Triticum aestivum LOC123181675, Serine hydroxymethyltransferase [A0A3B5ZV64]

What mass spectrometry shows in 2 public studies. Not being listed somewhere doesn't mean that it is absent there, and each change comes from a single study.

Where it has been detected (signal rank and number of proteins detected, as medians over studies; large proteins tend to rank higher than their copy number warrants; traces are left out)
• leaf	no. 720 of 4100 (1 study)
• root	no. 960 of 6100 (1 study)

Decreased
• leaves of hydroponically grown wheat seedlings (cultivar Leningradskaya 6) | drought (20% PEG-6000, 8 days) vs control | 1.4× (n=3)